## SAOUHSC_00785, Thioredoxin reductase, Staphylococcus aureus [Q2G041]

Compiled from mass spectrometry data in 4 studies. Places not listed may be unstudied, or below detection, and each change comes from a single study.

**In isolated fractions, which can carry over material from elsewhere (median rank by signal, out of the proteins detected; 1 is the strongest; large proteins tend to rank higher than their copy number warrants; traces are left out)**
cultured cells, culture medium | no. 170 of 620 (1 study)

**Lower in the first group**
A549 cell infection environment vs TSB medium — ciprofloxacin-resistant Staphylococcus aureus (strain NCTC 8325 background) — 1.6-fold (n=3)
A549 cell infection environment vs TSB medium — ciprofloxacin-sensitive Staphylococcus aureus (strain NCTC 8325 background) — 1.6-fold (n=3)
TiO2 nanotube surface vs plain 3D-printed titanium surface — Staphylococcus aureus NCTC 8325 bacteria adhered to 3D-printed Ti-6Al-4V ELI surfaces for 8 h — 1.7-fold (n=3)

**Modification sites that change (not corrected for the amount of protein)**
Y80 phosphorylation (Q2G041): stp deletion vs wild type, both at pH 5.5 — Staphylococcus aureus NCTC 8325 cells — 1.7-fold lower (n=4)
Y80 phosphorylation (Q2G041): acidic pH 5.5 vs pH 7.4, wild type — Staphylococcus aureus NCTC 8325 cells — 2.3-fold higher (n=4)